Bos taurus HDDC3 – Guanosine-3',5'-bis(diphosphate) 3'-pyrophosphohydrolase MESH1 [F1MR07]

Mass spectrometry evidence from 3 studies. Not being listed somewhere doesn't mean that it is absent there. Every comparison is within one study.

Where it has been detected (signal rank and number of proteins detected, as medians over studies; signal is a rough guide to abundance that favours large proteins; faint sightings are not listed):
- submandibular gland [rank 1400 of 3100 (1 study)]
- testis [rank 2100 of 4400 (1 study)]
- kidney [rank 2500 of 5200 (1 study)]